**hisD Histidinol dehydrogenase in Bacillus subtilis**

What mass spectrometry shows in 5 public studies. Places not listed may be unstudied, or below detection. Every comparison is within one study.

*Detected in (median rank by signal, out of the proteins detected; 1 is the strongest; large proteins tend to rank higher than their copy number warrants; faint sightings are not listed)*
* pellicle biofilm  #510 of 2500 (1 study)
* spores  #640 of 1800 (1 study)
* spores and germinating cells  #730 of 1500 (1 study)

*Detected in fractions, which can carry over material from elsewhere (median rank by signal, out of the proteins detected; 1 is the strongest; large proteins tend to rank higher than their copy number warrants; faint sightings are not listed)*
* cultured cells, cytosol  #290 of 1100 (1 study)

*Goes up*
* 3% ethanol (60 min) vs untreated, in stressosome deletion strain — Bacillus subtilis PY79 cells with clean deletion of rsbRA-rsbS and all other stressosome components — quantified only in Deletion ethanol (n=3)
* 3% ethanol (60 min) vs untreated, in rsbRA/rsbS stop-codon strain — Bacillus subtilis PY79 cells with stop codons in rsbRA and rsbS and deletion of other stressosome components — quantified only in Stop ethanol (n=3)